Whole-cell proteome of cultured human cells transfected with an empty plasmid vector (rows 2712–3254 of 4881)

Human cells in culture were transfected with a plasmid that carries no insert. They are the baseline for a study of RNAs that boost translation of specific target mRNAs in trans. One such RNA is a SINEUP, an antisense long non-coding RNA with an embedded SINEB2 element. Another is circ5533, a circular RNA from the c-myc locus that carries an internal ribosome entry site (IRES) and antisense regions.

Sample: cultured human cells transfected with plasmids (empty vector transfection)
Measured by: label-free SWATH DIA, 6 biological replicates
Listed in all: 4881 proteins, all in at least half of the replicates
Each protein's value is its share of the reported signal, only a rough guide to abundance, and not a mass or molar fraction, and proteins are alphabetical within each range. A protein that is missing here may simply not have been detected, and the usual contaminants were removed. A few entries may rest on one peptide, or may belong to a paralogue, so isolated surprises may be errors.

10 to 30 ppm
gene_name,description
AAMDC,Mth938 domain-containing protein
AAR2,Protein AAR2 homolog
ABCC4,ATP-binding cassette sub-family C member 4
ABT1,Activator of basal transcription 1
ACOX3,Peroxisomal acyl-coenzyme A oxidase 3
ACSF2,"Medium-chain acyl-CoA ligase ACSF2, mitochondrial"
ACSF3,"Malonate--CoA ligase ACSF3, mitochondrial"
ACTR10,Actin-related protein 10
ADPGK,ADP-dependent glucokinase
AFF4,AF4/FMR2 family member 4
AGAP3,"Arf-GAP with GTPase, ANK repeat and PH domain-containing protein 3"
AGRN,Agrin
AKAP8,A-kinase anchor protein 8
ALDH1A2,Retinal dehydrogenase 2
ALDH1L1,Cytosolic 10-formyltetrahydrofolate dehydrogenase
ANAPC4,Anaphase-promoting complex subunit 4
ANAPC5,Anaphase-promoting complex subunit 5
ANKFY1,Rabankyrin-5
ANKHD1,Ankyrin repeat and KH domain-containing protein 1
APAF1,Apoptotic protease-activating factor 1
APC,Adenomatous polyposis coli protein
ARFGAP1,ADP-ribosylation factor GTPase-activating protein 1
ARFGAP2,ADP-ribosylation factor GTPase-activating protein 2
ARHGEF1,Rho guanine nucleotide exchange factor 1
ARID1A,AT-rich interactive domain-containing protein 1A
ARID2,AT-rich interactive domain-containing protein 2
ARMC1,Armadillo repeat-containing protein 1
ARMC8,Armadillo repeat-containing protein 8
ASCC3,Activating signal cointegrator 1 complex subunit 3
ASRGL1,Isoaspartyl peptidase/L-asparaginase
ATP2A3,Sarcoplasmic/endoplasmic reticulum calcium ATPase 3
ATP5MJ,"ATP synthase F(0) complex subunit j, mitochondrial"
ATP6V1C1,V-type proton ATPase subunit C 1
AUH,"Methylglutaconyl-CoA hydratase, mitochondrial"
AURKA,Aurora kinase A
B3GAT3,Galactosylgalactosylxylosylprotein 3-beta-glucuronosyltransferase 3
BAG5,BAG family molecular chaperone regulator 5
BCAT2,"Branched-chain-amino-acid aminotransferase, mitochondrial"
BCKDK,Branched-chain alpha-ketoacid dehydrogenase kinase
BICD2,Protein bicaudal D homolog 2
BID,BH3-interacting domain death agonist
BLOC1S1,Biogenesis of lysosome-related organelles complex 1 subunit 1
BMP2K,BMP-2-inducible protein kinase
BRCC3,Lys-63-specific deubiquitinase BRCC36
BRD8,Bromodomain-containing protein 8
BRI3BP,BRI3-binding protein
C12orf57,Protein C10
C19orf25,UPF0449 protein C19orf25
C1orf122,Uncharacterized protein C1orf122
C1orf52,UPF0690 protein C1orf52
C1R,Complement C1r subcomponent
C8orf33,UPF0488 protein C8orf33
CASP7,Caspase-7
CBLL1,E3 ubiquitin-protein ligase Hakai
CBX2,Chromobox protein homolog 2
CCDC43,Coiled-coil domain-containing protein 43
CD151,CD151 antigen
CD320,CD320 antigen
CD47,Leukocyte surface antigen CD47
CDK18,Cyclin-dependent kinase 18
CENPB,Major centromere autoantigen B
CETN2,Centrin-2
CHAC2,Glutathione-specific gamma-glutamylcyclotransferase 2
CHAF1A,Chromatin assembly factor 1 subunit A
CHMP2B,Charged multivesicular body protein 2b
CHMP3,Charged multivesicular body protein 3
CHMP4A,Charged multivesicular body protein 4a
CKAP2,Cytoskeleton-associated protein 2
CLCC1,Chloride channel CLIC-like protein 1
CLPTM1L,Lipid scramblase CLPTM1L
CMC2,COX assembly mitochondrial protein 2 homolog
CMTR1,Cap-specific mRNA (nucleoside-2'-O-)-methyltransferase 1
CNOT2,CCR4-NOT transcription complex subunit 2
COA4,"Cytochrome c oxidase assembly factor 4 homolog, mitochondrial"
COASY,Bifunctional coenzyme A synthase
COG3,Conserved oligomeric Golgi complex subunit 3
COL6A3,Collagen alpha-3(VI) chain
COMMD3,COMM domain-containing protein 3
COQ3,"Ubiquinone biosynthesis O-methyltransferase, mitochondrial"
CPPED1,Serine/threonine-protein phosphatase CPPED1
CRABP2,Cellular retinoic acid-binding protein 2
CREG1,Protein CREG1
CRTAP,Cartilage-associated protein
CSRP2,Cysteine and glycine-rich protein 2
CTSB,Cathepsin B
CXADR,Coxsackievirus and adenovirus receptor
CYFIP2,Cytoplasmic FMR1-interacting protein 2
CZIB,CXXC motif containing zinc binding protein
DCAF1,DDB1- and CUL4-associated factor 1
DCAKD,Dephospho-CoA kinase domain-containing protein
DCK,Deoxycytidine kinase
DCLK1,Serine/threonine-protein kinase DCLK1
DCTN3,Dynactin subunit 3
DCUN1D1,DCN1-like protein 1
DDAH1,"N(G),N(G)-dimethylarginine dimethylaminohydrolase 1"
DDX28,Probable ATP-dependent RNA helicase DDX28
DDX55,ATP-dependent RNA helicase DDX55
DENND11,DENN domain-containing protein 11
DES,Desmin
DGKA,Diacylglycerol kinase alpha
DHODH,"Dihydroorotate dehydrogenase (quinone), mitochondrial"
DHTKD1,2-oxoadipate dehydrogenase complex component E1
DHX29,ATP-dependent RNA helicase DHX29
DHX40,Probable ATP-dependent RNA helicase DHX40
DHX57,Putative ATP-dependent RNA helicase DHX57
DICER1,Endoribonuclease Dicer
DNPEP,Aspartyl aminopeptidase
DOK3,Docking protein 3
DPH1,2-(3-amino-3-carboxypropyl)histidine synthase subunit 1
DPM3,Dolichol-phosphate mannosyltransferase subunit 3
DPP9,Dipeptidyl peptidase 9
DYNC2H1,Cytoplasmic dynein 2 heavy chain 1
DYRK1B,Dual specificity tyrosine-phosphorylation-regulated kinase 1B
EDEM3,ER degradation-enhancing alpha-mannosidase-like protein 3
EED,Polycomb protein EED
EEFSEC,Selenocysteine-specific elongation factor
EFHD2,EF-hand domain-containing protein D2
EGLN1,Egl nine homolog 1
EHHADH,Peroxisomal bifunctional enzyme
EHMT1,Histone-lysine N-methyltransferase EHMT1
EIF1,Eukaryotic translation initiation factor 1
EIF4A2,Eukaryotic initiation factor 4A-II
ELP2,Elongator complex protein 2
EMC10,ER membrane protein complex subunit 10
EML2,Echinoderm microtubule-associated protein-like 2
ENDOG,"Endonuclease G, mitochondrial"
EPPK1,Epiplakin
EPS15L1,Epidermal growth factor receptor substrate 15-like 1
ERBIN,Erbin
ERG28,Ergosterol biosynthetic protein 28 homolog
ERI3,ERI1 exoribonuclease 3
ERMP1,Endoplasmic reticulum metallopeptidase 1
ETHE1,"Persulfide dioxygenase ETHE1, mitochondrial"
ETNK1,Ethanolamine kinase 1
EXOC1,Exocyst complex component 1
EXOC3L4,Exocyst complex component 3-like protein 4
EZH2,Histone-lysine N-methyltransferase EZH2
FBP1,"Fructose-1,6-bisphosphatase 1"
FBXL19,F-box/LRR-repeat protein 19
FGD6,"FYVE, RhoGEF and PH domain-containing protein 6"
FLAD1,FAD synthase
FOXRED1,FAD-dependent oxidoreductase domain-containing protein 1
FPGT,Fucose-1-phosphate guanylyltransferase
FRG1,Protein FRG1
FTSJ1,tRNA (cytidine(32)/guanosine(34)-2'-O)-methyltransferase
FUCA1,Tissue alpha-L-fucosidase
GADD45GIP1,Large ribosomal subunit protein mL64
GAPDHS,"Glyceraldehyde-3-phosphate dehydrogenase, testis-specific"
GATB,"Glutamyl-tRNA(Gln) amidotransferase subunit B, mitochondrial"
GEMIN2,Gem-associated protein 2
GEMIN8,Gem-associated protein 8
GID8,Glucose-induced degradation protein 8 homolog
GINS1,DNA replication complex GINS protein PSF1
GIT1,ARF GTPase-activating protein GIT1
GNAS,Guanine nucleotide-binding protein G(s) subunit alpha isoforms XLas
GNB1L,Guanine nucleotide-binding protein subunit beta-like protein 1
GNE,Bifunctional UDP-N-acetylglucosamine 2-epimerase/N-acetylmannosamine kinase
GOLGA3,Golgin subfamily A member 3
GOLGA4,Golgin subfamily A member 4
GOLGA5,Golgin subfamily A member 5
GOLPH3,Golgi phosphoprotein 3
GOPC,Golgi-associated PDZ and coiled-coil motif-containing protein
GPAA1,GPI-anchor transamidase component GPAA1
GPATCH11,G patch domain-containing protein 11
GPN1,GPN-loop GTPase 1
GPR89B,Golgi pH regulator B
GRHL2,Grainyhead-like protein 2 homolog
GSK3A,Glycogen synthase kinase-3 alpha
GSPT2,Eukaryotic peptide chain release factor GTP-binding subunit ERF3B
GSTA1,Glutathione S-transferase A1
GSTCD,Glutathione S-transferase C-terminal domain-containing protein
GTF2E1,General transcription factor IIE subunit 1
GTF2F1,General transcription factor IIF subunit 1
GTF2F2,General transcription factor IIF subunit 2
GTPBP3,"5-taurinomethyluridine-[tRNA] synthase subunit GTPB3, mitochondrial"
GTPBP6,Putative GTP-binding protein 6
GUF1,"Translation factor GUF1, mitochondrial"
GUK1,Guanylate kinase
GYG1,Glycogenin-1
H1-2,Histone H1.2
H1-4,Histone H1.4
H3-3A,Histone H3.3
HABP2,Factor VII-activating protease
HAGH,"Hydroxyacylglutathione hydrolase, mitochondrial"
HARS2,"Histidine--tRNA ligase, mitochondrial"
HAUS5,HAUS augmin-like complex subunit 5
HDGFL2,Hepatoma-derived growth factor-related protein 2
HDHD3,Haloacid dehalogenase-like hydrolase domain-containing protein 3
HERC1,Probable E3 ubiquitin-protein ligase HERC1
HERC4,Probable E3 ubiquitin-protein ligase HERC4
HMCES,Abasic site processing protein HMCES
HOOK3,Protein Hook homolog 3
HSP90AA4P,Putative heat shock protein HSP 90-alpha A4
HSPA12A,Heat shock 70 kDa protein 12A
HTRA2,"Serine protease HTRA2, mitochondrial"
HTT,Huntingtin
ICMT,Protein-S-isoprenylcysteine O-methyltransferase
IER3IP1,Immediate early response 3-interacting protein 1
INF2,Inverted formin-2
INTS13,Integrator complex subunit 13
INTS2,Integrator complex subunit 2
INTS4,Integrator complex subunit 4
IRAK1,Interleukin-1 receptor-associated kinase 1
IRF2BP1,Interferon regulatory factor 2-binding protein 1
IST1,IST1 homolog
ITGA5,Integrin alpha-5
ITGB4,Integrin beta-4
ITPK1,Inositol-tetrakisphosphate 1-kinase
JAGN1,Protein jagunal homolog 1
KCTD3,BTB/POZ domain-containing protein KCTD3
KDM1B,Lysine-specific histone demethylase 2
KDM5C,Lysine-specific demethylase 5C
KIF23,Kinesin-like protein KIF23
KPNA1,Importin subunit alpha-5
KTI12,Protein KTI12 homolog
L1RE1,LINE-1 retrotransposable element ORF1 protein
L3HYPDH,Trans-3-hydroxy-L-proline dehydratase
LAMA3,Laminin subunit alpha-3
LAMB1,Laminin subunit beta-1
LAMC1,Laminin subunit gamma-1
LCA5L,Lebercilin-like protein
LEMD3,Inner nuclear membrane protein Man1
LGALSL,Galectin-related protein
LRRFIP1,Leucine-rich repeat flightless-interacting protein 1
LSM12,Protein LSM12
LSM14A,Protein LSM14 homolog A
LSM14B,Protein LSM14 homolog B
LTN1,E3 ubiquitin-protein ligase listerin
LZTFL1,Leucine zipper transcription factor-like protein 1
MAGEB2,Melanoma-associated antigen B2
MAN2B1,Lysosomal alpha-mannosidase
MAP2K1,Dual specificity mitogen-activated protein kinase kinase 1
MAP2K3,Dual specificity mitogen-activated protein kinase kinase 3
MAP7D3,MAP7 domain-containing protein 3
MAPRE2,Microtubule-associated protein RP/EB family member 2
MARCHF5,E3 ubiquitin-protein ligase MARCHF5
MARS2,"Methionine--tRNA ligase, mitochondrial"
MCAM,Cell surface glycoprotein MUC18
MDK,Midkine
ME1,NADP-dependent malic enzyme
MEA1,Male-enhanced antigen 1
MEAK7,MTOR-associated protein MEAK7
MED1,Mediator of RNA polymerase II transcription subunit 1
MED20,Mediator of RNA polymerase II transcription subunit 20
MED24,Mediator of RNA polymerase II transcription subunit 24
MEPCE,7SK snRNA methylphosphate capping enzyme
MESD,LRP chaperone MESD
METTL3,N(6)-adenosine-methyltransferase catalytic subunit METTL3
MGAT2,"Alpha-1,6-mannosyl-glycoprotein 2-beta-N-acetylglucosaminyltransferase"
MGST1,Microsomal glutathione S-transferase 1
MIA2,Melanoma inhibitory activity protein 2
MICALL1,MICAL-like protein 1
MIEN1,Migration and invasion enhancer 1
MINDY3,Ubiquitin carboxyl-terminal hydrolase MINDY-3
MOCS2,Molybdopterin synthase catalytic subunit
MOCS3,Adenylyltransferase and sulfurtransferase MOCS3
MOXD1,DBH-like monooxygenase protein 1
MPHOSPH8,M-phase phosphoprotein 8
MPZL1,Myelin protein zero-like protein 1
MRPL14,Large ribosomal subunit protein uL14m
MRPL57,Large ribosomal subunit protein mL63
MRPS33,Small ribosomal subunit protein mS33
MSTO1,Protein misato homolog 1
MT-ND5,NADH-ubiquinone oxidoreductase chain 5
MTA3,Metastasis-associated protein MTA3
MTMR1,Phosphatidylinositol-3-phosphate phosphatase MTMR1
MVB12A,Multivesicular body subunit 12A
MYEF2,Myelin expression factor 2
MYL6B,Myosin light chain 6B
MYO18A,Unconventional myosin-XVIIIa
MZT1,Mitotic-spindle organizing protein 1
NAA40,N-alpha-acetyltransferase 40
NADK2,"NAD kinase 2, mitochondrial"
NAGK,N-acetyl-D-glucosamine kinase
NAPG,Gamma-soluble NSF attachment protein
NBEAL2,Neurobeachin-like protein 2
NBN,Nibrin
NCAM1,Neural cell adhesion molecule 1
NCKIPSD,NCK-interacting protein with SH3 domain
NDC1,Nucleoporin NDC1
NDUFAF5,"Arginine-hydroxylase NDUFAF5, mitochondrial"
NDUFB5,"NADH dehydrogenase [ubiquinone] 1 beta subcomplex subunit 5, mitochondrial"
NDUFS6,"NADH dehydrogenase [ubiquinone] iron-sulfur protein 6, mitochondrial"
NECAP1,Adaptin ear-binding coat-associated protein 1
NECAP2,Adaptin ear-binding coat-associated protein 2
NECTIN2,Nectin-2
NEK11,Serine/threonine-protein kinase Nek11
NELFB,Negative elongation factor B
NELFE,Negative elongation factor E
NGLY1,Peptide-N(4)-(N-acetyl-beta-glucosaminyl)asparagine amidase
NKAP,NF-kappa-B-activating protein
NMD3,60S ribosomal export protein NMD3
NME3,Nucleoside diphosphate kinase 3
NME6,Nucleoside diphosphate kinase 6
NOA1,Nitric oxide-associated protein 1
NOM1,Nucleolar MIF4G domain-containing protein 1
NOS2,"Nitric oxide synthase, inducible"
NOSIP,Nitric oxide synthase-interacting protein
NQO2,Ribosyldihydronicotinamide dehydrogenase [quinone]
NRBP1,Nuclear receptor-binding protein
NSUN4,5-cytosine rRNA methyltransferase NSUN4
NTHL1,Endonuclease III-like protein 1
NUBP1,Cytosolic Fe-S cluster assembly factor NUBP1
NUDCD1,NudC domain-containing protein 1
NUDCD2,NudC domain-containing protein 2
ORC2,Origin recognition complex subunit 2
ORC3,Origin recognition complex subunit 3
OSBP2,Oxysterol-binding protein 2
OSBPL1A,Oxysterol-binding protein-related protein 1
OSBPL6,Oxysterol-binding protein-related protein 6
OSBPL9,Oxysterol-binding protein-related protein 9
OTUD6B,Deubiquitinase OTUD6B
OXSM,"3-oxoacyl-[acyl-carrier-protein] synthase, mitochondrial"
P4HA2,Prolyl 4-hydroxylase subunit alpha-2
PALD1,Paladin
PALM2AKAP2,PALM2-AKAP2 fusion protein
PAPSS2,Bifunctional 3'-phosphoadenosine 5'-phosphosulfate synthase 2
PCBD1,Pterin-4-alpha-carbinolamine dehydratase
PCBP4,Poly(rC)-binding protein 4
PCCA,"Propionyl-CoA carboxylase alpha chain, mitochondrial"
PCCB,"Propionyl-CoA carboxylase beta chain, mitochondrial"
PCYT2,Ethanolamine-phosphate cytidylyltransferase
PDCL,Phosducin-like protein
PDE6D,"Retinal rod rhodopsin-sensitive cGMP 3',5'-cyclic phosphodiesterase subunit delta"
PDIA5,Protein disulfide-isomerase A5
PDP1,"[Pyruvate dehydrogenase [acetyl-transferring]]-phosphatase 1, mitochondrial"
PDPR,"Pyruvate dehydrogenase phosphatase regulatory subunit, mitochondrial"
PDXDC1,Pyridoxal-dependent decarboxylase domain-containing protein 1
PEA15,Astrocytic phosphoprotein PEA-15
PHIP,PH-interacting protein
PIGT,GPI-anchor transamidase component PIGT
PIK3C3,Phosphatidylinositol 3-kinase catalytic subunit type 3
PIK3R2,Phosphatidylinositol 3-kinase regulatory subunit beta
PIP4P1,"Type 1 phosphatidylinositol 4,5-bisphosphate 4-phosphatase"
PIR,Pirin
PITPNA,Phosphatidylinositol transfer protein alpha isoform
PKN1,Serine/threonine-protein kinase N1
PKP2,Plakophilin-2
PLBD2,Putative phospholipase B-like 2
PLCH1,"1-phosphatidylinositol 4,5-bisphosphate phosphodiesterase eta-1"
PLGRKT,Plasminogen receptor (KT)
POLR1E,DNA-directed RNA polymerase I subunit RPA49
POLR3A,DNA-directed RNA polymerase III subunit RPC1
POLR3D,DNA-directed RNA polymerase III subunit RPC4
PPFIA1,Liprin-alpha-1
PPIE,Peptidyl-prolyl cis-trans isomerase E
PPIL3,Peptidyl-prolyl cis-trans isomerase-like 3
PRC1,Protein regulator of cytokinesis 1
PRKAR2B,cAMP-dependent protein kinase type II-beta regulatory subunit
PRKRA,Interferon-inducible double-stranded RNA-dependent protein kinase activator A
PROCR,Endothelial protein C receptor
PRPF39,Pre-mRNA-processing factor 39
PRRC2B,Protein PRRC2B
PRTFDC1,Phosphoribosyltransferase domain-containing protein 1
PSME3IP1,PSME3-interacting protein
PSME4,Proteasome activator complex subunit 4
PSMG1,Proteasome assembly chaperone 1
PTCD1,"Pentatricopeptide repeat-containing protein 1, mitochondrial"
PTDSS1,Phosphatidylserine synthase 1
PTER,N-acetyltaurine hydrolase
PTK2,Focal adhesion kinase 1
PTPMT1,Phosphatidylglycerophosphatase and protein-tyrosine phosphatase 1
PTRHD1,Putative peptidyl-tRNA hydrolase PTRHD1
QNG1,Queuosine 5'-phosphate N-glycosylase/hydrolase
QRICH1,Transcriptional regulator QRICH1
QSOX1,Sulfhydryl oxidase 1
RAB11FIP1,Rab11 family-interacting protein 1
RAB3GAP2,Rab3 GTPase-activating protein non-catalytic subunit
RAB4A,Ras-related protein Rab-4A
RAB5B,Ras-related protein Rab-5B
RAB9A,Ras-related protein Rab-9A
RABGEF1,Rab5 GDP/GTP exchange factor
RANGRF,Ran guanine nucleotide release factor
RAP1A,Ras-related protein Rap-1A
RAP2C,Ras-related protein Rap-2c
RARS2,"Probable arginine--tRNA ligase, mitochondrial"
RBM15B,Putative RNA-binding protein 15B
RBM5,RNA-binding protein 5
RBX1,E3 ubiquitin-protein ligase RBX1
RCOR1,REST corepressor 1
RDH13,Retinol dehydrogenase 13
RDH14,Retinol dehydrogenase 14
REEP6,Receptor expression-enhancing protein 6
RELCH,RAB11-binding protein RELCH
REPS1,RalBP1-associated Eps domain-containing protein 1
RETSAT,"All-trans-retinol 13,14-reductase"
REXO4,RNA exonuclease 4
RHBDD2,Rhomboid domain-containing protein 2
RHEB,GTP-binding protein Rheb
RHOC,Rho-related GTP-binding protein RhoC
RIC8A,Chaperone Ric-8A
RIDA,2-iminobutanoate/2-iminopropanoate deaminase
RING1,E3 ubiquitin-protein ligase RING1
RIOX2,Ribosomal oxygenase 2
RMDN3,Regulator of microtubule dynamics protein 3
RMND1,Required for meiotic nuclear division protein 1 homolog
RMND5A,E3 ubiquitin-protein transferase RMND5A
RNASEH2B,Ribonuclease H2 subunit B
RNASEH2C,Ribonuclease H2 subunit C
RNF113A,E3 ubiquitin-protein ligase RNF113A
RNF126,E3 ubiquitin-protein ligase RNF126
RNF20,E3 ubiquitin-protein ligase BRE1A
RP2,Protein XRP2
RPAP1,RNA polymerase II-associated protein 1
RPE,Ribulose-phosphate 3-epimerase
RPP38,Ribonuclease P protein subunit p38
RPP40,Ribonuclease P protein subunit p40
RSL24D1,Probable ribosome biogenesis protein RLP24
RSRC2,Arginine/serine-rich coiled-coil protein 2
RTN3,Reticulon-3
S100A10,Protein S100-A10
SAP18,Histone deacetylase complex subunit SAP18
SCAF4,SR-related and CTD-associated factor 4
SCAF8,SR-related and CTD-associated factor 8
SCAMP4,Secretory carrier-associated membrane protein 4
SCLY,Selenocysteine lyase
SDF4,45 kDa calcium-binding protein
SDR39U1,Epimerase family protein SDR39U1
SELENOI,Ethanolaminephosphotransferase 1
SEPTIN3,Neuronal-specific septin-3
SETD1A,Histone-lysine N-methyltransferase SETD1A
SETD3,Actin-histidine N-methyltransferase
SETD7,Histone-lysine N-methyltransferase SETD7
SFXN2,Sideroflexin-2
SKP2,S-phase kinase-associated protein 2
SLC12A9,Solute carrier family 12 member 9
SLC25A19,Mitochondrial thiamine pyrophosphate carrier
SLC2A1,"Solute carrier family 2, facilitated glucose transporter member 1"
SLC35B2,Adenosine 3'-phospho 5'-phosphosulfate transporter 1
SLC38A2,Sodium-coupled neutral amino acid symporter 2
SLC39A10,Zinc transporter ZIP10
SLC39A14,Metal cation symporter ZIP14
SLC44A1,Choline transporter-like protein 1
SLMAP,Sarcolemmal membrane-associated protein
SLTM,SAFB-like transcription modulator
SLX9,Ribosome biogenesis protein SLX9 homolog
SMAP,Small acidic protein
SMARCD1,SWI/SNF-related matrix-associated actin-dependent regulator of chromatin subfamily D member 1
SMARCD2,SWI/SNF-related matrix-associated actin-dependent regulator of chromatin subfamily D member 2
SMYD5,Protein-lysine N-trimethyltransferase SMYD5
SNAPIN,SNARE-associated protein Snapin
SNIP1,Smad nuclear-interacting protein 1
SNRNP27,U4/U6.U5 small nuclear ribonucleoprotein 27 kDa protein
SNX9,Sorting nexin-9
SORBS3,Vinexin
SPC25,Kinetochore protein Spc25
SPDL1,Protein Spindly
SPEN,Msx2-interacting protein
SPIN1,Spindlin-1
SPTBN2,"Spectrin beta chain, non-erythrocytic 2"
SRBD1,S1 RNA-binding domain-containing protein 1
STAG1,Cohesin subunit SA-1
STEAP3,Metalloreductase STEAP3
STEEP1,STING ER exit protein
STK24,Serine/threonine-protein kinase 24
STK26,Serine/threonine-protein kinase 26
STK4,Serine/threonine-protein kinase 4
STOM,Stomatin
STRN3,Striatin-3
STXBP1,Syntaxin-binding protein 1
STXBP2,Syntaxin-binding protein 2
SUN2,SUN domain-containing protein 2
SWAP70,Switch-associated protein 70
SYK,Tyrosine-protein kinase SYK
SYNGR1,Synaptogyrin-1
TACC3,Transforming acidic coiled-coil-containing protein 3
TBC1D9B,TBC1 domain family member 9B
TCAF1,TRPM8 channel-associated factor 1
TCIRG1,V-type proton ATPase 116 kDa subunit a 3
TDRKH,Tudor and KH domain-containing protein
TEP1,Telomerase protein component 1
TFB1M,"Dimethyladenosine transferase 1, mitochondrial"
TFIP11,Tuftelin-interacting protein 11
THBS1,Thrombospondin-1
THOC7,THO complex subunit 7
THUMPD1,THUMP domain-containing protein 1
THYN1,Thymocyte nuclear protein 1
TIMM17B,Mitochondrial import inner membrane translocase subunit Tim17-B
TIMMDC1,"Complex I assembly factor TIMMDC1, mitochondrial"
TMA16,Translation machinery-associated protein 16
TMEM11,"Transmembrane protein 11, mitochondrial"
TMEM14C,Transmembrane protein 14C
TMT1A,Thiol S-methyltransferase TMT1A
TMT1B,Thiol S-methyltransferase TMT1B
TMX4,Thioredoxin-related transmembrane protein 4
TNFAIP2,Tumor necrosis factor alpha-induced protein 2
TNKS1BP1,182 kDa tankyrase-1-binding protein
TNXB,Tenascin-X
TOMM7,Mitochondrial import receptor subunit TOM7 homolog
TPM2,Tropomyosin beta chain
TPMT,Thiopurine S-methyltransferase
TPP1,Tripeptidyl-peptidase 1
TPRKB,EKC/KEOPS complex subunit TPRKB
TRAPPC6B,Trafficking protein particle complex subunit 6B
TRIM25,E3 ubiquitin/ISG15 ligase TRIM25
TRIM65,E3 ubiquitin-protein ligase TRIM65
TRIP11,Thyroid receptor-interacting protein 11
TRMT11,tRNA (guanine(10)-N(2))-methyltransferase TRMT11
TSEN34,tRNA-splicing endonuclease subunit Sen34
TSPAN13,Tetraspanin-13
TSPYL1,Testis-specific Y-encoded-like protein 1
TTF2,Transcription termination factor 2
TUBB2B,Tubulin beta-2B chain
TXLNG,Gamma-taxilin
TXN2,"Thioredoxin, mitochondrial"
UBE2A,Ubiquitin-conjugating enzyme E2 A
UBE2T,Ubiquitin-conjugating enzyme E2 T
UBE2Z,Ubiquitin-conjugating enzyme E2 Z
UBE3C,Ubiquitin-protein ligase E3C
UBFD1,Ubiquitin domain-containing protein UBFD1
UBL7,Ubiquitin-like protein 7
UBP1,Upstream-binding protein 1
UBR7,Putative E3 ubiquitin-protein ligase UBR7
UNC119B,Protein unc-119 homolog B
UPF2,Regulator of nonsense transcripts 2
UQCC1,Ubiquinol-cytochrome c reductase complex assembly factor 1
UQCRFS1P1,Putative cytochrome b-c1 complex subunit Rieske-like protein 1
USP47,Ubiquitin carboxyl-terminal hydrolase 47
UTP25,U3 small nucleolar RNA-associated protein 25 homolog
UXT,Protein UXT
VAC14,Protein VAC14 homolog
VAMP3,Vesicle-associated membrane protein 3
VPS16,Vacuolar protein sorting-associated protein 16 homolog
VPS33A,Vacuolar protein sorting-associated protein 33A
VPS35L,VPS35 endosomal protein-sorting factor-like
VWA8,von Willebrand factor A domain-containing protein 8
WDR26,WD repeat-containing protein 26
WDR4,tRNA (guanine-N(7)-)-methyltransferase non-catalytic subunit WDR4
WDR73,Integrator complex assembly factor WDR73
WTAP,Pre-mRNA-splicing regulator WTAP
XRCC3,DNA repair protein XRCC3
XRN1,5'-3' exoribonuclease 1
YIF1B,Protein YIF1B
YOD1,Ubiquitin thioesterase OTU1
YRDC,Threonylcarbamoyl-AMP synthase
YTHDC1,YTH domain-containing protein 1
YTHDF2,YTH domain-containing family protein 2
ZC3H4,Zinc finger CCCH domain-containing protein 4
ZC3HAV1L,Zinc finger CCCH-type antiviral protein 1-like
ZCCHC3,Zinc finger CCHC domain-containing protein 3
ZMYM2,Zinc finger MYM-type protein 2
ZNF428,Zinc finger protein 428
ZWILCH,Protein zwilch homolog